Title: glnA, Glutamate-ammonia ligase / Glutamine synthetase in Nitrososphaera viennensis

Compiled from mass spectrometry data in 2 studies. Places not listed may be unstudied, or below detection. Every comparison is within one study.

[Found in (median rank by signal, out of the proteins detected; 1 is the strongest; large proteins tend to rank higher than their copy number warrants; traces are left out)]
cultured cells — no. 750 of 1100 (2 studies, 670 to 840)

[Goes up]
Nitrososphaera viennensis strain EN76 cultures; 0.1 mM vs 2 mM inorganic carbon, with catalase: 2.7x (n=9)
Nitrososphaera viennensis strain EN76 cultures; 0.1 mM vs 0.25 mM inorganic carbon, with pyruvate: 2.9x (n=5)